## Gut metabolites of germ-free mice with experimental autoimmune encephalomyelitis, positive ion mode

Female C57BL/6 mice kept germ-free were induced to develop experimental autoimmune encephalomyelitis (EAE), a mouse model of multiple sclerosis. Their gut samples were profiled by liquid chromatography–mass spectrometry, detecting cations.

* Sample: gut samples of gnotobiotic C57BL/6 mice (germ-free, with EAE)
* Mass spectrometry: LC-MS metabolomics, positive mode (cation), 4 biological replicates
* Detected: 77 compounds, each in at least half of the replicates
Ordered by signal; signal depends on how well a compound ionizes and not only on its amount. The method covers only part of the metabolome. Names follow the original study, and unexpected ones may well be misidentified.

| molecule | detected in |
| --- | --- |
| Urea | 4/4 |
| Proline | 4/4 |
| Glutamic acid | 4/4 |
| Threonine | 4/4 |
| Glycine | 4/4 |
| Asparagine | 4/4 |
| Serine | 4/4 |
| Glutamine | 4/4 |
| Aspartic acid | 4/4 |
| Alanine | 4/4 |
| Valine | 4/4 |
| Thymine | 4/4 |
| Lysine | 4/4 |
| Arginine | 4/4 |
| Leucine | 4/4 |
| Creatine | 4/4 |
| Isoleucine | 4/4 |
| Choline | 4/4 |
| Tyrosine | 4/4 |
| Histidine | 4/4 |
| Phenylalanine | 4/4 |
| Cystine | 4/4 |
| Thymidine | 4/4 |
| Hydroxyproline | 4/4 |
| Creatinine | 4/4 |
| Uridine | 4/4 |
| Allantoin | 4/4 |
| Inosine | 4/4 |
| Guanosine | 4/4 |
| N-Acetylglucosamine | 4/4 |
| Xanthine | 4/4 |
| Cytidine | 4/4 |
| Tryptophan | 4/4 |
| Methionine | 4/4 |
| Hypoxanthine | 4/4 |
| GABA | 4/4 |
| Trimethylamine N-oxide | 4/4 |
| Deoxyguanosine | 4/4 |
| Carnitine | 4/4 |
| 4-Guanidinobutanoic acid | 4/4 |
| 5-Hydroxyindoleacetic acid | 4/4 |
| Deoxycytidine | 4/4 |
| Methionine sulfoxide | 4/4 |
| Citrulline | 4/4 |
| Urocanic acid | 4/4 |
| Anserine | 4/4 |
| Glucosamine | 4/4 |
| Argininosuccinic acid | 4/4 |
| beta-Alanine | 4/4 |
| Uracil | 2/4 |
| O-Succinylhomoserine | 2/4 |
| Ophthalmic acid | 4/4 |
| N-Acetylhistidine | 4/4 |
| 5-Aminopentanoic acid | 4/4 |
| N-Acetylglucosylamine | 3/4 |
| Saccharopine | 4/4 |
| Guanine | 4/4 |
| Nicotinamide | 4/4 |
| ADMA | 4/4 |
| 3-Methylhistidine | 4/4 |
| N6,N6,N6-Trimethyllysine | 4/4 |
| 6-Aminohexanoic acid | 4/4 |
| 7-Methylguanine | 4/4 |
| Trigonelline | 4/4 |
| 1-Methyladenosine | 4/4 |
| Sarcosine | 4/4 |
| 1-Methylnicotinamide | 4/4 |
| Cystathionine | 3/4 |
| CAR 2:0 | 4/4 |
| 5-Hydroxylysine | 4/4 |
| Imidazoleacetic acid | 3/4 |
| Guanidoacetic acid | 4/4 |
| Adenosine | 2/4 |
| Thiamine | 3/4 |
| SDMA | 3/4 |
| Gly-Leu | 2/4 |
| Pyridoxine | 2/4 |

Free amino acids such as proline, glutamic acid, threonine, glycine and asparagine rank high alongside urea. This pattern is consistent with dietary and host protein digestion products that gut bacteria would otherwise consume.